Pseudomonas aeruginosa wbpB, UDP-N-acetyl-2-amino-2-deoxy-D-glucuronate oxidase [G3XD23]

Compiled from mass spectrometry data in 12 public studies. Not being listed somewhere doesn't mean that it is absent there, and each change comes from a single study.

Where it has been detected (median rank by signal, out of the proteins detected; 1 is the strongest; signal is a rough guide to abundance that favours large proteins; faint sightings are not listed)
  cultured cells: #270 of 2400 (8 studies, middle half 160 to 380)
  intracellular in epithelial cells (Pseudomonas aeruginosa with Homo sapiens): #380 of 4200 (1 study)
  cultured cells (Pseudomonas aeruginosa with Pseudomonas phage phiKZ): #490 of 3000 (2 studies, 430 to 540)

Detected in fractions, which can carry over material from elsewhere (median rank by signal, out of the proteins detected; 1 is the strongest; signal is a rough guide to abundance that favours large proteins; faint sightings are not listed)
  cultured cells, extracellular vesicles: #86 of 1800 (1 study)
  cultured cells, soluble fraction: #220 of 2200 (1 study)
  cultured cells, membranes: #330 of 3600 (1 study)